== Arabidopsis thaliana At2g27260 (At2g27260/F12K2.16) ==

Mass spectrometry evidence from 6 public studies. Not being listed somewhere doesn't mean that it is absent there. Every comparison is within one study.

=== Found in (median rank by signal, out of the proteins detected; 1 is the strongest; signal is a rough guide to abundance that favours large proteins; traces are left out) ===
seed | rank 2300 of 7800 (1 study)
shoot | rank 2500 of 6100 (2 studies, 2300 to 2700)
whole plant | rank 3500 of 10000 (1 study)
root | rank 4000 of 7300 (2 studies, 2900 to 5100)

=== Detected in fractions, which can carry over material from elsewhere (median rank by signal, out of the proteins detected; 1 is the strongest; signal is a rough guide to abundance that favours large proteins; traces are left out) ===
cultured cells, clathrin-coated vesicles | rank 880 of 3400 (1 study)
seed, polysomes | rank 1600 of 6400 (1 study)

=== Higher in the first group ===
seeds of Arabidopsis thaliana accession Cvi-0 vs seeds of Arabidopsis thaliana accession Col-0 | Cvi-0 vs Col-0, imbibed seeds, polysomal fraction | 5.9× (n=3)

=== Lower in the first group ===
seeds of Arabidopsis thaliana accession Col-0 | imbibed (48 h) vs freshly harvested seeds, polysomal fraction | 3.5× (n=3)
seeds of Arabidopsis thaliana accession Cvi-0 | imbibed (48 h) vs after-ripened seeds, monosomal fraction | 6.1× (n=3)